Rpl23 Large ribosomal subunit protein uL14, Mus musculus (entries 1 to 282 of 565)

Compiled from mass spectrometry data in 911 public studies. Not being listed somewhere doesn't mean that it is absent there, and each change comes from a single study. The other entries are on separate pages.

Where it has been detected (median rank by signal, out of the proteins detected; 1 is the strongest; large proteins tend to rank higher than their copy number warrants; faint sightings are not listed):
- BMA3.1A7 cells: #67 of 5500 (1 study)
- calvarial osteoblasts: #63 of 4800 (1 study)
- Hepa 1-6 cells: #76 of 6100 (2 studies, 31 to 120)
- inhibitory forebrain neurons: #65 of 3800 (1 study)
- tenocytes: #89 of 6200 (1 study)
- fetal liver HSPCs: #72 of 3800 (1 study)
- 3T3-L1 adipocytes: #65 of 3000 (1 study)
- dorsal root ganglion: #110 of 7900 (3 studies, 95 to 700)
- Pfa1 embryonic fibroblasts: #54 of 1900 (1 study)
- J774A.1 cells: #76 of 3200 (2 studies, 62 to 89)
- MEF cells: #100 of 5100 (1 study)
- C2C12 myoblasts: #61 of 1700 (1 study)
- CGR8 cells: #120 of 6000 (1 study)
- hematopoietic progenitor cells: #120 of 6600 (1 study)
- Paneth cells (Mus musculus with Salmonella enterica): #110 of 4600 (1 study)
- cancer-associated fibroblasts: #120 of 5500 (1 study)
- marginal zone B cells: #110 of 4900 (1 study)
- splenic marginal zone B cells: #110 of 4900 (1 study)
- TtT/GF cells: #74 of 2000 (1 study)
- Paneth cells: #110 of 4600 (1 study)
- pluripotent stem cells: #150 of 7000 (1 study)
- C2C12 cells: #140 of 6100 (2 studies, 99 to 180)
- cultured microglia: #160 of 7000 (1 study)
- leukemia stem cells: #150 of 6100 (2 studies, 120 to 170)
- Hoxb8 progenitor cells: #130 of 4800 (1 study)
- mast cells: #160 of 6600 (1 study)
- cytotoxic T cells: #160 of 6600 (5 studies, 150 to 180)
- γδT17 cells: #150 of 6100 (1 study)
- thymus: #180 of 7800 (3 studies, 170 to 330)
- RAW264.7 cells: #120 of 3800 (6 studies, 65 to 310)
- CD8+ T cells: #160 of 6500 (15 studies, middle half 130 to 350)
- primary myoblasts: #150 of 5000 (2 studies, 42 to 260)
- lung adenocarcinoma cells: #160 of 5500 (1 study)
- embryonic stem cells: #150 of 4900 (26 studies, middle half 110 to 190)
- neuroblastoma tumor: #200 of 8200 (2 studies, 170 to 220)
- AML12 cells: #140 of 4100 (3 studies, 130 to 770)
- anterior presomitic mesoderm: #190 of 7500 (1 study)
- hepatoma cells: #200 of 8600 (1 study)
- peritoneal macrophages: #190 of 6800 (1 study)
- posterior presomitic mesoderm: #200 of 7400 (1 study)
- BV-2 cells: #180 of 6000 (5 studies, 100 to 220)
- blood progenitor cells: #220 of 8300 (1 study)
- somites: #210 of 7500 (1 study)
- pancreas: #130 of 2700 (5 studies, 38 to 240)
- Neuro-2a cells: #190 of 5200 (4 studies, 150 to 1100)
- intestinal crypts: #160 of 3800 (2 studies, 50 to 270)
- small cell lung cancer cells: #200 of 5700 (1 study)
- mini-oocytes: #210 of 6000 (1 study)
- paw skin: #230 of 6900 (2 studies, 210 to 250)
- gastruloids: #200 of 5000 (1 study)
- immortalized bone marrow-derived macrophages: #180 of 4400 (5 studies, 50 to 710)
- bone marrow monocytes: #180 of 4100 (1 study)
- embryonic fibroblasts: #200 of 4800 (26 studies, middle half 110 to 320)
- CLU177 cells: #180 of 4100 (1 study)
- preCFU-E bone marrow progenitors: #190 of 4400 (1 study)
- spinal cord macrophages: #270 of 8400 (1 study)
- mammary tumor cells: #160 of 2800 (2 studies, 150 to 160)
- IMG microglial cells: #260 of 7700 (2 studies, 55 to 460)
- MutuDC cells: #240 of 6400 (1 study)
- spermatogonia: #230 of 5900 (2 studies, 170 to 300)
- LM3 cells: #230 of 5800 (1 study)
- LSK hematopoietic stem and progenitor cells: #120 of 1500 (1 study)
- intestinal epithelial cells: #260 of 7300 (1 study)
- pre-B cells: #170 of 3100 (1 study)
- head: #230 of 5800 (1 study)
- naive CD8+ T cells: #210 of 4700 (2 studies, 180 to 240)
- mIMCD-3 cells: #220 of 5100 (2 studies, 160 to 280)
- lineage-negative bone marrow cells: #200 of 4000 (1 study)
- CD4+ T cells: #240 of 6100 (9 studies, middle half 230 to 520)
- B16-F10 cells: #270 of 7400 (1 study)
- bEnd.3 cells: #230 of 5300 (2 studies, 140 to 320)
- stomach: #280 of 7700 (3 studies, 260 to 710)
- pancreatic cancer cells: #270 of 7100 (1 study)
- Hoxb8-derived macrophages: #230 of 5100 (2 studies, 200 to 260)
- Y1 cells: #190 of 3400 (1 study)
- NIH-3T3 cells: #210 of 4100 (10 studies, middle half 170 to 470)
- Ba/F3 cells: #230 of 4900 (3 studies, 180 to 390)
- activated B cells: #290 of 7800 (2 studies, 190 to 400)
- natural killer cells: #220 of 4600 (2 studies, 84 to 360)
- spinal cord neural stem cells: #250 of 5400 (1 study)
- RAW264.7 cells (Mus musculus with Streptococcus suis): #180 of 2800 (1 study)
- CT26 cells: #160 of 2100 (1 study)
- cardiac outflow tract: #270 of 6200 (1 study)
- retinal progenitor cells: #240 of 4700 (1 study)
- prostate: #200 of 3100 (2 studies)
- forebrain excitatory neurons: #240 of 4700 (1 study)
- C2C12 myotubes: #220 of 3700 (4 studies, 70 to 380)
- round spermatids: #280 of 6100 (2 studies, 130 to 440)
- lymph node T cells: #300 of 7000 (1 study)
- blastocyst: #240 of 4200 (5 studies, 190 to 480)
- oocytes and preimplantation embryos: #190 of 2600 (1 study)
- preMegE bone marrow progenitors: #240 of 4200 (1 study)
- muscle stem cells: #290 of 5900 (2 studies, 79 to 490)
- lens: #210 of 3100 (2 studies, 130 to 290)
- spleen: #300 of 6100 (13 studies, middle half 260 to 520)
- cortical neurons: #270 of 4900 (9 studies, middle half 240 to 440)
- fibroblasts: #310 of 6400 (2 studies, 240 to 380)
- bone marrow-derived macrophages (Mus musculus with Mycobacterium avium): #180 of 2100 (1 study)
- Renca cells: #120 of 920 (1 study)
- alveolar macrophages: #250 of 4000 (1 study)
- T-cell blasts: #250 of 4100 (1 study)
- pancreatic cancer organoids: #280 of 5100 (1 study)
- intestinal organoids: #270 of 4600 (3 studies, 100 to 280)
- macrophages: #300 of 5500 (2 studies, 220 to 380)
- cecal submucosal edema: #180 of 2100 (1 study)
- brain endothelial cells: #270 of 4300 (5 studies, 260 to 800)
- T cells: #290 of 5100 (4 studies, 140 to 520)
- small intestine epithelium: #270 of 4200 (2 studies, 240 to 300)
- GT1-7 cells: #270 of 3700 (1 study)
- ML-1 cells: #370 of 7000 (1 study)
- hippocampal neurons: #380 of 7300 (2 studies, 200 to 560)
- pancreatic epithelial cells: #330 of 5400 (1 study)
- RIL-175 cells: #200 of 1900 (1 study)
- immortalized macrophages: #270 of 3400 (2 studies, 220 to 320)
- spermatocytes: #390 of 7000 (1 study)
- spleen B cells: #360 of 5900 (2 studies, 320 to 390)
- osteoclasts: #280 of 3400 (1 study)
- primary neurons: #340 of 5000 (2 studies, 270 to 400)
- Pfa1 cells: #300 of 4100 (1 study)
- J774A.1 cells (Mus musculus with Mycobacterium smegmatis): #99 of 430 (1 study)
- peritoneal exudate cells: #330 of 4700 (1 study)
- blood myeloid cells: #380 of 6000 (1 study)
- Th17 cells: #330 of 4600 (2 studies, 160 to 500)
- pancreatic islets: #360 of 5500 (7 studies, 190 to 750)
- AML cells: #370 of 5600 (1 study)
- kidney tubules: #400 of 6100 (2 studies, 350 to 450)
- induced regulatory T cells: #320 of 3800 (1 study)
- intestinal juice: #98 of 360 (1 study)
- submandibular gland: #330 of 3900 (1 study)
- ileum: #320 of 3600 (2 studies, 270 to 370)
- bone marrow stromal cells: #150 of 800 (1 study)
- MPC3 cells: #270 of 2500 (1 study)
- gastric epithelial cells: #370 of 4400 (1 study)
- kidney medullary cells: #360 of 4200 (1 study)
- cortical projection neurons: #220 of 1400 (1 study)
- bone marrow-derived macrophages: #340 of 3600 (13 studies, middle half 170 to 660)
- muscle-tendon junction: #340 of 3400 (1 study)
- back skin: #350 of 3600 (1 study)
- neural stem cells: #350 of 3600 (4 studies, 140 to 550)
- glomerulus: #380 of 4200 (5 studies, 120 to 2900)
- embryonic cerebral cortex: #470 of 6200 (2 studies, 320 to 620)
- cortical neurons (Mus musculus with West Nile virus): #420 of 4800 (1 study)
- colon epithelium (Mus musculus with Citrobacter rodentium): #480 of 6300 (1 study)
- embryo head: #520 of 7400 (1 study)
- EpH4 cells: #260 of 1800 (1 study)
- Th2 cells: #520 of 7200 (2 studies, 330 to 720)
- thoracic aorta: #560 of 7900 (1 study)
- bone marrow: #320 of 2600 (5 studies, 250 to 1400)
- distal colon: #490 of 6000 (1 study)
- subcutaneous adipose tissue: #590 of 8700 (1 study)
- proximal colon: #490 of 5900 (1 study)
- splenic red pulp macrophages: #520 of 6400 (1 study)
- jejunum: #440 of 4500 (4 studies, 110 to 630)
- adipose tissue: #530 of 6500 (1 study)
- aortic root: #330 of 2400 (1 study)
- colon: #390 of 3300 (12 studies, middle half 320 to 530)
- sublingual gland: #420 of 3900 (1 study)
- pericytes: #480 of 5000 (1 study)
- hepatocytes: #420 of 3600 (6 studies, 59 to 1200)
- skin fibroblasts: #510 of 5400 (1 study)
- monocytic MDSCs: #300 of 1900 (1 study)
- bone marrow-derived dendritic cells: #380 of 2900 (2 studies, 340 to 430)
- kidney glomerulus: #660 of 8800 (1 study)
- blood basophils: #430 of 3700 (1 study)
- microglia: #530 of 5600 (10 studies, middle half 300 to 1000)
- testis: #490 of 4800 (10 studies, middle half 350 to 970)
- gonadal white adipocytes: #630 of 7600 (1 study)
- glomerular endothelial cells: #460 of 4000 (1 study)
- splenic CD4+ T cells: #300 of 1700 (1 study)
- Hoxb8-derived neutrophils: #460 of 3900 (1 study)
- cecum: #470 of 4200 (1 study)
- oocytes: #390 of 2800 (6 studies, 63 to 880)
- calvaria: #490 of 4600 (1 study)
- ovary: #620 of 6900 (2 studies, 370 to 870)
- PMJ2-R cells: #140 of 370 (1 study)
- bone marrow pro/pre-B cells: #490 of 4200 (1 study)
- activated splenocytes: #540 of 5000 (1 study)
- muscle satellite cells: #390 of 2700 (1 study)
- liver: #510 of 4400 (98 studies, middle half 370 to 700)
- neural progenitor cells: #370 of 2400 (3 studies, 150 to 800)
- cornea: #260 of 1100 (1 study)
- skin: #400 of 2600 (4 studies, 170 to 490)
- granulosa cells: #440 of 3200 (1 study)
- pulmonary artery smooth muscle cells: #370 of 2200 (1 study)
- E0771 cells: #610 of 6000 (1 study)
- bone marrow-derived dendritic cells (Mus musculus with Murine coronavirus): #400 of 2600 (1 study)
- bone marrow inflammatory monocytes: #650 of 6700 (1 study)
- iKras PDAC cells: #570 of 5100 (1 study)
- activated T cells: #380 of 2300 (1 study)
- reticulocytes: #370 of 2000 (1 study)
- left atrium: #600 of 5300 (2 studies, 380 to 830)
- forepaw: #490 of 3500 (1 study)
- lung tumor: #590 of 5000 (2 studies, 330 to 850)
- colon epithelial cells: #580 of 4700 (5 studies, 150 to 810)
- colon (Mus musculus with Citrobacter rodentium): #580 of 4700 (1 study)
- lung fibroblasts: #710 of 7100 (1 study)
- lymph node fibroblastic reticular cells: #440 of 2800 (1 study)
- cardiac endothelial cells: #400 of 2100 (1 study)
- right atrium: #650 of 5500 (2 studies, 350 to 950)
- astrocytes: #730 of 6800 (2 studies, 260 to 1200)
- Purkinje cells: #450 of 2600 (1 study)
- B cells: #680 of 6000 (3 studies, 230 to 690)
- LLC cells: #660 of 5500 (1 study)
- mesangial cells: #530 of 3500 (1 study)
- left ventricle: #620 of 4700 (6 studies, 500 to 780)
- neural retina: #720 of 6200 (2 studies, 600 to 840)
- preosteoclasts: #680 of 5600 (1 study)
- intestinal crypt (Paneth cell-enriched): #290 of 1000 (1 study)
- pelvis: #720 of 6100 (1 study)
- small intestine: #710 of 6000 (2 studies, 230 to 1200)
- liver-recruited macrophages: #630 of 4600 (1 study)
- right ventricle: #640 of 4800 (4 studies, 400 to 830)
- NCU10K cells: #560 of 3600 (1 study)
- brainstem: #660 of 5000 (2 studies, 210 to 1100)
- neocortex: #680 of 5100 (1 study)
- tendon: #460 of 2300 (3 studies, 100 to 1100)
- hematopoietic stem cells: #380 of 1500 (3 studies, 270 to 660)
- circle of Willis: #620 of 4000 (1 study)
- periodontal ligament: #220 of 500 (1 study)
- middle cerebral artery: #320 of 1100 (1 study)
- type II pneumocytes: #400 of 1600 (1 study)
- suprachiasmatic nucleus: #390 of 1500 (1 study)
- cerebellum: #680 of 4500 (10 studies, middle half 620 to 1100)
- embryo: #740 of 5400 (2 studies, 130 to 1300)
- reprogrammed hepatocytes: #620 of 3800 (1 study)
- hippocampal CA pyramidal cell layer: #620 of 3800 (1 study)
- podocytes: #760 of 5500 (2 studies, 500 to 1000)
- forearm bone: #820 of 6400 (1 study)
- lung tumor-derived cells: #440 of 1800 (1 study)
- intestine: #820 of 6000 (4 studies, 350 to 870)
- colonic mucus: #410 of 1500 (1 study)
- large intestine: #910 of 7300 (1 study)
- ear dermis: #480 of 2000 (1 study)
- cortical thymic epithelial cells: #590 of 2900 (1 study)
- ileum (Mus musculus with Schistosoma mansoni): #360 of 1100 (1 study)
- peritoneal mast cells: #750 of 4700 (1 study)
- tail tendon: #530 of 2300 (1 study)
- spinal cord: #640 of 3400 (4 studies, 220 to 2100)
- primary hepatocytes: #770 of 4900 (2 studies, 560 to 980)
- lens fiber cells: #530 of 2300 (1 study)
- Hoxb8-FL cells: #570 of 2600 (1 study)
- femur: #680 of 3700 (2 studies, 580 to 780)
- brown adipose tissue: #690 of 3800 (12 studies, middle half 510 to 840)
- glomeruli: #1100 of 9700 (1 study)
- corpus callosum: #820 of 5100 (2 studies, 660 to 980)
- subcutaneous white adipose tissue: #910 of 6100 (3 studies, 770 to 1200)
- sciatic nerve: #860 of 5500 (6 studies, 300 to 1400)
- naive CD4+ T cells: #690 of 3500 (4 studies, 340 to 1000)
- skeletal muscle: #680 of 3300 (15 studies, middle half 480 to 900)
- lung: #860 of 5000 (21 studies, middle half 530 to 1000)
- bone marrow neutrophils: #770 of 4000 (3 studies, 510 to 940)
- back skin dermis: #540 of 1900 (1 study)
- morula: #620 of 2400 (4 studies, 450 to 880)
- kidney: #860 of 4600 (27 studies, middle half 650 to 1300)
- soleus muscle: #860 of 4500 (6 studies, 710 to 1500)
- aorta: #770 of 3600 (5 studies, 500 to 1900)
- dentate gyrus granule cell layer: #800 of 3700 (1 study)
- dentate gyrus: #800 of 3800 (2 studies, 570 to 1000)
- cortical cultures: #680 of 2700 (2 studies, 520 to 830)
- small mesenteric artery: #430 of 1100 (1 study)
- 8-cell embryo: #820 of 3900 (2 studies, 430 to 1200)
- hippocampal graft (Homo sapiens with Mus musculus): #1200 of 7600 (1 study)
- full-grown oocytes: #750 of 3200 (2 studies, 720 to 770)
- gastrocnemius muscle: #740 of 3100 (6 studies, 570 to 1200)
- N9 microglia: #1100 of 6300 (1 study)
- activated CD4+ T cells: #920 of 4600 (2 studies, 680 to 1200)
- B16 cells: #1000 of 5600 (1 study)
- saliva: #710 of 2700 (1 study)
- prefrontal cortex: #1000 of 5600 (4 studies, 920 to 1200)
- epididymal white adipose tissue: #960 of 4800 (5 studies, 570 to 1500)
- diaphragm: #1100 of 6100 (1 study)
- MII oocytes: #860 of 3800 (4 studies, 220 to 1600)
- MIN6 cells: #1100 of 5600 (2 studies, 960 to 1200)
- extensor digitorum longus muscle: #820 of 3400 (2 studies, 650 to 1000)
- cortex: #820 of 3400 (4 studies, 710 to 3900)
- retina: #950 of 4400 (13 studies, middle half 570 to 1100)
- visceral adipose tissue: #1100 of 6300 (2 studies, 570 to 1700)
- quadriceps muscle: #820 of 3100 (3 studies, 700 to 980)
- blood plasma: #560 of 1400 (2 studies, 100 to 1000)
- hippocampal slice culture: #620 of 1800 (1 study)
- KP-1 cells: #890 of 3600 (1 study)
- metaphase II oocytes: #600 of 1600 (1 study)